**Arabidopsis thaliana RPS14A (Small ribosomal subunit protein uS11z) [Q9SIH0]**

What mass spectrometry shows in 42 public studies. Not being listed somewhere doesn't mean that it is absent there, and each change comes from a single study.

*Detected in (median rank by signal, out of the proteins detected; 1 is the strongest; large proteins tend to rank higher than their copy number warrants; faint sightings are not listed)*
• cultured cells; rank 40 of 4700 (2 studies, 17 to 64)
• whole plant; rank 210 of 4900 (3 studies, 180 to 890)
• rosette; rank 210 of 3100 (4 studies, 94 to 260)
• dry seed; rank 220 of 2800 (1 study)
• seedling; rank 270 of 4100 (10 studies, middle half 150 to 410)
• root; rank 380 of 7100 (4 studies, 220 to 2200)
• seedling (Arabidopsis thaliana with Actinacidiphila bryophytorum); rank 300 of 2400 (1 study)
• seedling (Arabidopsis thaliana with Actinacidiphila cocklensis); rank 310 of 2400 (1 study)
• shoot; rank 580 of 6000 (3 studies, 340 to 2400)
• leaf; rank 420 of 3000 (8 studies, middle half 310 to 610)
• leaf epidermis (Arabidopsis thaliana with Fusarium graminearum); rank 810 of 3600 (1 study)
• leaf epidermis; rank 880 of 3700 (1 study)

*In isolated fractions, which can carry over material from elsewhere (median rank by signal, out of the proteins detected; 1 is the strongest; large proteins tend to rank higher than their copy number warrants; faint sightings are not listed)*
• seed, polysomes; rank 67 of 5300 (1 study)
• leaf, cell wall; rank 100 of 2300 (1 study)
• inflorescence, nuclei-enriched extract; rank 140 of 3200 (1 study)
• leaf, Golgi apparatus; rank 150 of 730 (1 study)
• leaf nuclei, nuclear extract; rank 230 of 1600 (1 study)
• cultured cells, clathrin-coated vesicles; rank 560 of 3400 (1 study)
• shoot, thylakoids; rank 490 of 2600 (1 study)

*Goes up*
• apoplastic cell wall-associated proteins extracted with CaCl2 from rosettes of Arabidopsis thaliana accession Col-0; cold acclimation vs non-acclimated: 4.1-fold (n=4)

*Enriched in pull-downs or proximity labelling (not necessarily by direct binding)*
• oligo(dT) RNA interactome capture pull-downs from leaves of mature Arabidopsis thaliana Col-0 plants; UV crosslinked vs non-crosslinked oligo(dT) capture: 5-fold (n=4)
• immunoprecipitates from total extracts of Arabidopsis thaliana seedlings; RPL18 pull-down vs Col-0 control: quantified only in RPL18 IP (n=2)
• anti-GFP pull-downs from 5-day-old Arabidopsis thaliana seedlings; TML-GFP pull-down vs Col-0 control pull-down: 3.3-fold (n=3)
• anti-GFP pull-downs from 5-day-old Arabidopsis thaliana seedlings; TML-AP-2μ-linker-GFP pull-down vs Col-0 control pull-down: 2.6-fold (n=3)